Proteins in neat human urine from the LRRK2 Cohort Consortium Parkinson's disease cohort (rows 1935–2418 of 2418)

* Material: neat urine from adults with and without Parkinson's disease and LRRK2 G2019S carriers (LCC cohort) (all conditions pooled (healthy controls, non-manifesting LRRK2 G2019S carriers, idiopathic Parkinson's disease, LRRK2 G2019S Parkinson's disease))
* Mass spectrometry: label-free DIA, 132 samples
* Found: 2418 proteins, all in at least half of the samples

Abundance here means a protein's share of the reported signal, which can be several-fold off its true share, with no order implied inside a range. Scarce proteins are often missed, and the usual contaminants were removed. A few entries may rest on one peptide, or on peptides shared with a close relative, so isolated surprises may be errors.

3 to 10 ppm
ABCD4; ABI1; ABRACL; ACAT2; ACLY; ADH1C; AFMID; AK1; AK2; AKAP9; AKR7A2.
ALDH6A1; ALDH8A1; ALYREF; ANGPTL3; ANKS4B; ANO6; AP1B1; AP2B1; APOB; ARF6; ARHGAP18.
ARL13B; ARMT1; ARPC1B; ARPC2; ARPC5; ASCC3; ASL; ASPA; ASRGL1; ATIC; ATP5F1B.
ATP6V0A1; ATP6V1C1; ATP6V1F; B3GALNT1; B3GNT8; B3GNT9; B4GALT3; BAIAP2L1; BCAS1; BPI; C1QBP.
C1QTNF5; C2; C4BPA; C6orf132; CACYBP; CALD1; CAND1; CAPN5; CARD18; CARHSP1; CARMIL1.
CCL14; CCL15; CCL18; CCT2; CCT4; CCT5; CCT7; CD109; CD82; CD83; CDC37.
CDH20; CDK16; CELSR2; CFHR5; CFP; CHCHD2P9/CHCHD2; CHMP3; CHMP4C; CHP1; CKAP4; CKMT1A.
CLTB; CLTC; COL5A1; CORO1C; COX5B; CPA4; CPAMD8; CPB1; CPD; CPN1; CPXM2.
CRIP1; CRISPLD2; CRKL; CRYBG1; CRYBG2; CSRP1; CTHRC1; CTNNA1; CTSV; CYB5A; CYB5R2.
CYB5R3; CYBA; CYFIP1; CYRIB; DDB1; DDX39A/DDX39B; DEFA1; DEFA6; DLL1; DNAJA1; DNAJA2.
DNAJB1; DOCK5; DYNC1H1; DYNC1I2; DYNC1LI2; EEF1B2; EEF1D; EEF1G; EFNB2; EIF2AK3; EIF2S1.
EIF2S2; EIF3B; EIF3J; EIF4B; EIF4H; EML4; ENOSF1; ENPP7; ENTPD6; EPHX1; EPRS1.
ERAP1; ERBB2; ERBB4; ERN1; ERP29; ERVMER34-1; ETF1; EVI2A; EVPL; FABP2; FAM3A.
FAM3D; FASN; FAT2; FAU; FCGRT; FCRL1; FETUB; FGL1; FKBP3; FLRT1; FLT4.
FN3K; FOLH1; FSHB; FUT3; G6PD; GALE; GALNT6; GALNT7; GARS1; GCLC; GCNT2.
GDA; GDI1; GET3; GFPT1; GFRA3; GIPC2; GLIPR2; GLMP; GLUD1; GNA13; GOLIM4.
GOT2; GPA33; GPHN; GPLD1; GPR37; GSTT1; GYG1; H1-2; H1-4; H2AZ1/H2AZ2; HABP2.
HARS1; HCLS1; HDAC6; HDGF; HDHD2; HLA-DQB1; HLA-DRA; HLA-DRB1; HMGN1; HMGN4; HNRNPA1.
HNRNPC; HPCAL1; HPRT1; HSPA13; HSPD1; IFNAR1; IGF1; IL17RA; IL36A; IMUP; IQGAP2.
ITGAV; ITIH3; JUP; KCP; KIF5B; KIF5C; KIR2DS1; KL; KLKB1; KRT7; KTN1.
LAD1; LAMB3; LAMTOR1; LAMTOR5; LAP3; LECT2; LGALS8; LMNB1; LRP11; LSM3; LY86.
MACROH2A1; MACROH2A2; MAGED2; MAN1B1; MANF; MAP4; MAP7D1; MAPK1; MAPK8IP1; MAPRE1; MAST4.
MAT2A; MB; MBTPS1; MFAP4; MFGE8; MGAT2; MOB1B/MOB1A; MOG; MPZL2; MT-CO2; MT1G.
MUC5AC; MXRA7; MYO1D; MYO6; NACA; NAGK; NAMPT; NAT8; NAXE; NCL; NCSTN.
NGRN; NHERF2; NIBAN1; NOMO3/NOMO1/NOMO2; NPC1; NPC1L1; NRP2; NSF; NSG1; NT5C2; NT5E.
OLFM1; OSMR; PABPC1; PAFAH1B3; PAH; PAICS; PAK2; PAMR1; PARD6B; PATJ; PCDH10.
PCDH8; PCDHA12; PCDHA6; PCDHAC2; PCDHB3; PCDHGB6; PCK2; PCYT2; PDAP1; PDCD5; PDGFD.
PDIA4; PDIA6; PDLIM1; PDLIM2; PDLIM5; PDPN; PF4; PFDN6; PHACTR4; PITHD1; PLA2G2A.
PLAT; PLEC; PLIN3; PLOD1; PLS1; PLTP; PLXNA2; PLXNC1; POMGNT1; PON1; PPA2.
PPME1; PPP1CA; PRAP1; PRDX4; PRKAR2A; PRKCD; PROC; PRSS22; PSMB3; PSMB5; PSMC3.
PSMC5; PSMD10; PSMD3; PSMD6; PSME2; PSPH; PTPA; PTPRB; PTPRC; PTPRO; PUDP.
PYCARD; PYGB; PYGL; Q6ZSR9 (Uncharacterized protein FLJ45252); RAB18; RAB25; RAB27A; RAB27B; RAB35; RAC2; RAMP3.
RBBP9; RBKS; RBP1; RHBDF1; RHOF; RHOG; RNASE4; RNF150; RNF170; RP2; RPL13.
RPL17; RPL23; RPL36A/RPL36AL; RPL4; RPL6; RPL7; RPL8; RPLP0/RPLP0P6; RPN1; RPS10; RPS12.
RPS13; RPS14; RPS18; RPS19; RPS20; RPS25; RPS3A; RPS4X; RPS6; RRBP1; RTRAF.
RUVBL1; SAA1; SARS1; SAT2; SCARA5; SCARF1; SCIN; SCN2B; SCP2; SCRN1; SEMG2.
SEPTIN9; SERBP1; SERPINA12; SERPINB8; SERPINE2; SET; SFPQ; SH3BGRL2; SHISA4; SLAMF8; SLC13A2.
SLC13A3; SLC1A1; SLC22A2; SLC25A5; SLC31A1; SLC35F6; SLC38A4; SLC39A14; SLC44A1; SLC47A1; SLC5A12.
SLITRK4; SLITRK5; SLK; SMOC2; SMS; SNRPB/SNRPN; SNRPB2; SOD2; SOST; SPON2; SPP2.
SPR; SPTAN1; SRGN; SRSF3; SULT1A1; SULT1C2; SYTL4; THAP4; TJP1; TJP2; TM9SF3.
TMED4; TMEM192; TMPRSS13; TNFRSF11B; TNNC2; TOM1; TOR1AIP1; TOR1AIP2; TRBC2/TRBC1/TRB; TREM2; TRIM29.
TRIM47; TRPV5; TTYH3; TUBB2A; TWF1; TXN2; TXNDC16; TXNRD1; TYRP1; UACA; UBA52.
UBE2I; UBQLN2; ULBP3; ULK3; UMAD1; UPB1; VAPA; VASP; VDAC3; VEGFC; VIPR1.
VPS35; VPS37B; VSIR; VWA5A; WARS1; YBX1; YOD1; ZBTB8OS; ZFAND2B; ZP3.

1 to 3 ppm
P2RX4.